== Caenorhabditis elegans mlcd-1, MaLonyl CoA Decarboxylase ==

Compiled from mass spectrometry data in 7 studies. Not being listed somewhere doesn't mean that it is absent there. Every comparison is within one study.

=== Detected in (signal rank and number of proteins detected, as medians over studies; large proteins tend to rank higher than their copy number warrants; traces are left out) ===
* whole organism	no. 2800 of 5200 (2 studies, 2100 to 3500)

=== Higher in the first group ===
* day 6 vs day 0, wild type, in insoluble protein aggregates from Caenorhabditis elegans: 1.5× (n=3)
* added Sip1 vs no added chaperone, in insoluble fraction of lysate from non-synchronized hsp-17 deletion Caenorhabditis elegans heated at 37 °C: 2.4× (n=4)
* day 15 vs day 1 of adulthood, wild type, in whole adult C. elegans worms: 6.4× (n=4)
* adult day 12 vs adult day 2, both control RNAi, in whole adult Caenorhabditis elegans worms fed E. coli HT115: 2.6× (n=5)

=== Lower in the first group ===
* L3 larvae (exiting dauer) vs dauer larvae, in whole daf-2(e1370) mutant Caenorhabditis elegans larvae: quantified only in dauer (n=3)
* added Hsp17 vs no added chaperone, in soluble fraction of lysate from non-synchronized hsp-17 deletion Caenorhabditis elegans heated at 37 °C: 1.8× (n=4)
* added Sip1 vs no added chaperone, in soluble fraction of lysate from non-synchronized hsp-17 deletion Caenorhabditis elegans heated at 37 °C: 2.2× (n=4)